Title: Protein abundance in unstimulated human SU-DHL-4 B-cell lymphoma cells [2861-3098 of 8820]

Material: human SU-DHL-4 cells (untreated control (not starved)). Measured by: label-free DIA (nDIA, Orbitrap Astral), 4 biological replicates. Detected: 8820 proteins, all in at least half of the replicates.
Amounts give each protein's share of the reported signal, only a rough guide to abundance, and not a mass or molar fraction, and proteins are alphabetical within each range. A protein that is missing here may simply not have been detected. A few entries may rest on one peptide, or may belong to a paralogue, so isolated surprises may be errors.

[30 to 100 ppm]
gene,accession,protein
AAMDC,Q9H7C9,Mth938 domain-containing protein
ADNP,Q9H2P0,Activity-dependent neuroprotector homeobox protein
ADPGK,Q9BRR6,ADP-dependent glucokinase
AFG2A,Q8NB90,ATPase family gene 2 protein homolog A
AGPAT3,Q9NRZ7,1-acyl-sn-glycerol-3-phosphate acyltransferase gamma
AKR1C1,Q04828,Aldo-keto reductase family 1 member C1
ALDH4A1,P30038,"Delta-1-pyrroline-5-carboxylate dehydrogenase, mitochondrial"
ALKBH5,Q6P6C2,RNA demethylase ALKBH5
ANKFY1,Q9P2R3,Rabankyrin-5
ANKZF1,Q9H8Y5,tRNA endonuclease ANKZF1
AP2A2,O94973,AP-2 complex subunit alpha-2
AP3S1,Q92572,AP-3 complex subunit sigma-1
ARFGEF2,Q9Y6D5,Brefeldin A-inhibited guanine nucleotide-exchange protein 2
ARID2,Q68CP9,AT-rich interactive domain-containing protein 2
ARMC6,Q6NXE6,Armadillo repeat-containing protein 6
ARMCX3,Q9UH62,Armadillo repeat-containing X-linked protein 3
ASMTL,O95671,Probable bifunctional dTTP/UTP pyrophosphatase/methyltransferase protein
ATP2B3,Q16720,Plasma membrane calcium-transporting ATPase 3
ATPAF1,Q5TC12,ATP synthase mitochondrial F1 complex assembly factor 1
AVL9,Q8NBF6,Late secretory pathway protein AVL9 homolog
CAMK4,Q16566,Calcium/calmodulin-dependent protein kinase type IV
CAPN7,Q9Y6W3,Calpain-7
CASP8,Q14790,Caspase-8
CBX1,P83916,Chromobox protein homolog 1
CCDC22,O60826,Coiled-coil domain-containing protein 22
CCDC51,Q96ER9,Mitochondrial potassium channel
CCDC86,Q9H6F5,Coiled-coil domain-containing protein 86
CD27,P26842,CD27 antigen
CDC16,Q13042,Cell division cycle protein 16 homolog
CDKN2C,P42773,Cyclin-dependent kinase 4 inhibitor C
CEND1,Q8N111,Cell cycle exit and neuronal differentiation protein 1
CENPC,Q03188,Centromere protein C
CEP170,Q5SW79,Centrosomal protein of 170 kDa
CEP250,Q9BV73,Centrosome-associated protein CEP250
CHD7,Q9P2D1,Chromodomain-helicase-DNA-binding protein 7
CHMP1B,Q7LBR1,Charged multivesicular body protein 1b
CHMP3,Q9Y3E7,Charged multivesicular body protein 3
CIAO1,O76071,Probable cytosolic iron-sulfur protein assembly protein CIAO1
CIAO2B,Q9Y3D0,Cytosolic iron-sulfur assembly component 2B
CIP2A,Q8TCG1,Protein CIP2A
CKAP2,Q8WWK9,Cytoskeleton-associated protein 2
CLN6,Q9NWW5,Ceroid-lipofuscinosis neuronal protein 6
CLPB,Q9H078,Mitochondrial disaggregase
COX17,Q14061,Cytochrome c oxidase copper chaperone
COX6B1,P14854,Cytochrome c oxidase subunit 6B1
CPSF4,O95639,Cleavage and polyadenylation specificity factor subunit 4
CTH,P32929,Cystathionine gamma-lyase
CUL2,Q13617,Cullin-2
CYB5R1,Q9UHQ9,NADH-cytochrome b5 reductase 1
DAGLB,Q8NCG7,Diacylglycerol lipase-beta
DDX20,Q9UHI6,Probable ATP-dependent RNA helicase DDX20
DDX24,Q9GZR7,ATP-dependent RNA helicase DDX24
DDX56,Q9NY93,Probable ATP-dependent RNA helicase DDX56
DERPC,P0CG12,Decreased expression in renal and prostate cancer protein
DHX8,Q14562,ATP-dependent RNA helicase DHX8
DIDO1,Q9BTC0,Death-inducer obliterator 1
DLG1,Q12959,Disks large homolog 1
DNAJC11,Q9NVH1,DnaJ homolog subfamily C member 11
DNAJC13,O75165,DnaJ homolog subfamily C member 13
DOK3,Q7L591,Docking protein 3
DYNLT1,P63172,Dynein light chain Tctex-type 1
EEFSEC,P57772,Selenocysteine-specific elongation factor
EML3,Q32P44,Echinoderm microtubule-associated protein-like 3
ENDOG,Q14249,"Endonuclease G, mitochondrial"
ERMP1,Q7Z2K6,Endoplasmic reticulum metallopeptidase 1
EXOC3,O60645,Exocyst complex component 3
EXOSC10,Q01780,Exosome complex component 10
EYA3,Q99504,Protein phosphatase EYA3
FAM168B,A1KXE4,Myelin-associated neurite-outgrowth inhibitor
FAM91A1,Q658Y4,Protein FAM91A1
FOXRED1,Q96CU9,FAD-dependent oxidoreductase domain-containing protein 1
FRYL,O94915,Protein furry homolog-like
GALE,Q14376,UDP-glucose 4-epimerase
GALNT7,Q86SF2,N-acetylgalactosaminyltransferase 7
GATM,P50440,"Glycine amidinotransferase, mitochondrial"
GCSAM,Q8N6F7,Germinal center-associated signaling and motility protein
GPKOW,Q92917,G-patch domain and KOW motifs-containing protein
GRAP,Q13588,GRB2-related adapter protein
GRIPAP1,Q4V328,GRIP1-associated protein 1
GSK3A,P49840,Glycogen synthase kinase-3 alpha
GTF2E1,P29083,General transcription factor IIE subunit 1
GTF3C4,Q9UKN8,General transcription factor 3C polypeptide 4
HARS2,P49590,"Histidine--tRNA ligase, mitochondrial"
HEMGN,Q9BXL5,Hemogen
HERC1,Q15751,Probable E3 ubiquitin-protein ligase HERC1
HOOK3,Q86VS8,Protein Hook homolog 3
HTATSF1,O43719,17S U2 SnRNP complex component HTATSF1
HTRA2,O43464,"Serine protease HTRA2, mitochondrial"
IAH1,Q2TAA2,Isoamyl acetate-hydrolyzing esterase 1 homolog
IFT27,Q9BW83,Intraflagellar transport protein 27 homolog
INTS7,Q9NVH2,Integrator complex subunit 7
IRF3,Q14653,Interferon regulatory factor 3
ISG20,Q96AZ6,Interferon-stimulated gene 20 kDa protein
ITGA4,P13612,Integrin alpha-4
KANK2,Q63ZY3,KN motif and ankyrin repeat domain-containing protein 2
KIF4A,O95239,Chromosome-associated kinesin KIF4A
KRAS,P01116,GTPase KRas
LACTB2,Q53H82,Endoribonuclease LACTB2
LILRB1,Q8NHL6,Leukocyte immunoglobulin-like receptor subfamily B member 1
LIN7A,O14910,Protein lin-7 homolog A
LNPK,Q9C0E8,Endoplasmic reticulum junction formation protein lunapark
LRCH3,Q96II8,DISP complex protein LRCH3
LSR,Q86X29,Lipolysis-stimulated lipoprotein receptor
LXN,Q9BS40,Latexin
LZTFL1,Q9NQ48,Leucine zipper transcription factor-like protein 1
M6PR,P20645,Cation-dependent mannose-6-phosphate receptor
MAP2K3,P46734,Dual specificity mitogen-activated protein kinase kinase 3
MAPK1IP1L,Q8NDC0,MAPK-interacting and spindle-stabilizing protein-like
MAPK8IP3,Q9UPT6,C-Jun-amino-terminal kinase-interacting protein 3
MCCC1,Q96RQ3,"Methylcrotonoyl-CoA carboxylase subunit alpha, mitochondrial"
MCRIP1,C9JLW8,Mapk-regulated corepressor-interacting protein 1
MCU,Q8NE86,"Calcium uniporter protein, mitochondrial"
MEAF6,Q9HAF1,Chromatin modification-related protein MEAF6
MEF2B,Q02080,Myocyte-specific enhancer factor 2B
MGST2,Q99735,Microsomal glutathione S-transferase 2
MICOS13,Q5XKP0,MICOS complex subunit MIC13
MRPL14,Q6P1L8,Large ribosomal subunit protein uL14m
MRPL27,Q9P0M9,Large ribosomal subunit protein bL27m
MRPL3,P09001,Large ribosomal subunit protein uL3m
MRPL39,Q9NYK5,Large ribosomal subunit protein mL39
MRPL4,Q9BYD3,Large ribosomal subunit protein uL4m
MRPL44,Q9H9J2,Large ribosomal subunit protein mL44
MRPL53,Q96EL3,Large ribosomal subunit protein mL53
MRPS10,P82664,Small ribosomal subunit protein uS10m
MRPS14,O60783,Small ribosomal subunit protein uS14m
MRPS18A,Q9NVS2,Large ribosomal subunit protein mL66
MT-ND4,P03905,NADH-ubiquinone oxidoreductase chain 4
MTCH1,Q9NZJ7,Mitochondrial carrier homolog 1
MTM1,Q13496,Myotubularin
MTPAP,Q9NVV4,"Poly(A) RNA polymerase, mitochondrial"
NAPRT,Q6XQN6,Nicotinate phosphoribosyltransferase
NARS2,Q96I59,Asparaginyl-tRNA synthetase
NDUFA3,O95167,NADH dehydrogenase [ubiquinone] 1 alpha subcomplex subunit 3
NDUFA7,O95182,NADH dehydrogenase [ubiquinone] 1 alpha subcomplex subunit 7
NDUFAF7,Q7L592,"Protein arginine methyltransferase NDUFAF7, mitochondrial"
NDUFS7,O75251,"NADH dehydrogenase [ubiquinone] iron-sulfur protein 7, mitochondrial"
NEDD4L,Q96PU5,E3 ubiquitin-protein ligase NEDD4-like
NIT1,Q86X76,Deaminated glutathione amidase
NOL6,Q9H6R4,Nucleolar protein 6
NSMCE3,Q96MG7,Non-structural maintenance of chromosomes element 3 homolog
NUCKS1,Q9H1E3,Nuclear ubiquitous casein and cyclin-dependent kinase substrate 1
NUDT19,A8MXV4,Acyl-coenzyme A diphosphatase NUDT19
NUFIP2,Q7Z417,FMR1-interacting protein NUFIP2
NUMB,P49757,Protein numb homolog
OSBPL11,Q9BXB4,Oxysterol-binding protein-related protein 11
P3H1,Q32P28,Prolyl 3-hydroxylase 1
PAK1IP1,Q9NWT1,p21-activated protein kinase-interacting protein 1
PARVA,Q9NVD7,Alpha-parvin
PELO,Q9BRX2,Protein pelota homolog
PEX11B,O96011,Peroxisomal membrane protein 11B
PFDN4,Q9NQP4,Prefoldin subunit 4
PFKFB2,O60825,"6-phosphofructo-2-kinase/fructose-2,6-bisphosphatase 2"
PMS2,P54278,Mismatch repair endonuclease PMS2
PNPO,Q9NVS9,Pyridoxine-5'-phosphate oxidase
POLA2,Q14181,DNA polymerase alpha subunit B
PPHLN1,Q8NEY8,Periphilin-1
PPM1F,P49593,Protein phosphatase 1F
PPP1R8,Q12972,Nuclear inhibitor of protein phosphatase 1
PRKRIP1,Q9H875,PRKR-interacting protein 1
PRMT3,O60678,Protein arginine N-methyltransferase 3
PTPN23,Q9H3S7,Tyrosine-protein phosphatase non-receptor type 23
PUM3,Q15397,Pumilio homolog 3
PWP1,Q13610,Periodic tryptophan protein 1 homolog
QNG1,Q5T6V5,Queuosine 5'-phosphate N-glycosylase/hydrolase
RABGAP1L,Q5R372,Rab GTPase-activating protein 1-like
RABGEF1,Q9UJ41,Rab5 GDP/GTP exchange factor
RABL3,Q5HYI8,Rab-like protein 3
RBM34,P42696,RNA-binding protein 34
RIF1,Q5UIP0,Telomere-associated protein RIF1
RMC1,Q96DM3,Regulator of MON1-CCZ1 complex
RNASEH2B,Q5TBB1,Ribonuclease H2 subunit B
RNF40,O75150,E3 ubiquitin-protein ligase BRE1B
RPRD2,Q5VT52,Regulation of nuclear pre-mRNA domain-containing protein 2
RTN4IP1,Q8WWV3,"NAD(P)H oxidoreductase RTN4IP1, mitochondrial"
RWDD1,Q9H446,RWD domain-containing protein 1
RWDD4,Q6NW29,RWD domain-containing protein 4
SCD,O00767,Stearoyl-CoA desaturase
SCML2,Q9UQR0,Sex comb on midleg-like protein 2
SCYL2,Q6P3W7,SCY1-like protein 2
SDF2L1,Q9HCN8,Stromal cell-derived factor 2-like protein 1
SEC24D,O94855,Protein transport protein Sec24D
SENP3,Q9H4L4,Sentrin-specific protease 3
SIGMAR1,Q99720,Sigma non-opioid intracellular receptor 1
SLAMF6,Q96DU3,SLAM family member 6
SLC25A20,O43772,Mitochondrial carnitine/acylcarnitine carrier protein
SLC44A2,Q8IWA5,Choline transporter-like protein 2
SMAD2,Q15796,Mothers against decapentaplegic homolog 2
SNX8,Q9Y5X2,Sorting nexin-8
ST14,Q9Y5Y6,Suppressor of tumorigenicity 14 protein
STAG1,Q8WVM7,Cohesin subunit SA-1
STAT2,P52630,Signal transducer and activator of transcription 2
STAT3,P40763,Signal transducer and activator of transcription 3
STRIP1,Q5VSL9,Striatin-interacting protein 1
STRN,O43815,Striatin
STRN3,Q13033,Striatin-3
STUB1,Q9UNE7,E3 ubiquitin-protein ligase CHIP
SUN2,Q9UH99,SUN domain-containing protein 2
SUPT6H,Q7KZ85,Transcription elongation factor SPT6
TAB1,Q15750,TGF-beta-activated kinase 1 and MAP3K7-binding protein 1
TAF9,Q16594,Transcription initiation factor TFIID subunit 9
TAPBP,O15533,Tapasin
TFB1M,Q8WVM0,"Dimethyladenosine transferase 1, mitochondrial"
TFIP11,Q9UBB9,Tuftelin-interacting protein 11
TIMM23,O14925,Mitochondrial import inner membrane translocase subunit Tim23
TMEM165,Q9HC07,Putative divalent cation/proton antiporter TMEM165
TMEM205,Q6UW68,Transmembrane protein 205
TMEM263,Q8WUH6,Transmembrane protein 263
TMEM70,Q9BUB7,"Transmembrane protein 70, mitochondrial"
TNKS1BP1,Q9C0C2,182 kDa tankyrase-1-binding protein
TOE1,Q96GM8,Target of EGR1 protein 1
TPX2,Q9ULW0,Targeting protein for Xklp2
TRIM33,Q9UPN9,E3 ubiquitin-protein ligase TRIM33
TRIP11,Q15643,Thyroid receptor-interacting protein 11
TRMT2A,Q8IZ69,tRNA (uracil-5-)-methyltransferase homolog A
TRMT61A,Q96FX7,tRNA (adenine(58)-N(1))-methyltransferase catalytic subunit TRMT61A
TRRAP,Q9Y4A5,Transformation/transcription domain-associated protein
TSSC4,Q9Y5U2,U5 small nuclear ribonucleoprotein TSSC4
TTC21A,Q8NDW8,Tetratricopeptide repeat protein 21A
TTI2,Q6NXR4,TELO2-interacting protein 2
UBAC2,Q8NBM4,Ubiquitin-associated domain-containing protein 2
UBE2R2,Q712K3,Ubiquitin-conjugating enzyme E2 R2
URB1,O60287,Nucleolar pre-ribosomal-associated protein 1
USP48,Q86UV5,Ubiquitin carboxyl-terminal hydrolase 48
UTP3,Q9NQZ2,Something about silencing protein 10
VAT1L,Q9HCJ6,Synaptic vesicle membrane protein VAT-1 homolog-like
VMA21,Q3ZAQ7,Vacuolar ATPase assembly integral membrane protein VMA21
VPREB3,Q9UKI3,Pre-B lymphocyte protein 3
WAC,Q9BTA9,WW domain-containing adapter protein with coiled-coil
WDR74,Q6RFH5,WD repeat-containing protein 74
WDR76,Q9H967,WD repeat-containing protein 76
WTAP,Q15007,Pre-mRNA-splicing regulator WTAP
XRCC4,Q13426,DNA repair protein XRCC4
YIF1A,O95070,Protein YIF1A
YRDC,Q86U90,Threonylcarbamoyl-AMP synthase
ZCCHC10,Q8TBK6,Zinc finger CCHC domain-containing protein 10
ZCCHC3,Q9NUD5,Zinc finger CCHC domain-containing protein 3
ZMYND8,Q9ULU4,MYND-type zinc finger-containing chromatin reader ZMYND8
ZPR1,O75312,Zinc finger protein ZPR1